## CG9667 (CG9667, isoform B), Drosophila melanogaster

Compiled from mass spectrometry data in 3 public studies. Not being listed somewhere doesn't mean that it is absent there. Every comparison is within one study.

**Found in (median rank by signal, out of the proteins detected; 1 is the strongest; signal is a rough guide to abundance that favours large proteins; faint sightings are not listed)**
S2R+ cells	no. 2100 of 4200 (1 study)

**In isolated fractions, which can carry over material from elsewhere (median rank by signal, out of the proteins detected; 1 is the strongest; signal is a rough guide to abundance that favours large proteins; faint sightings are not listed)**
embryo, nucleus	no. 630 of 3600 (1 study)

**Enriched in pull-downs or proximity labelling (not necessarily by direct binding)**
cytosolic V5-TurboID vs lacZ without TurboID [NeutrAvidin pull-downs of biotinylated proteins from fat body of non-ablated Drosophila melanogaster larvae, sampled at the 0 h time point]: quantified only in cytosolic V5-TurboID (n=3)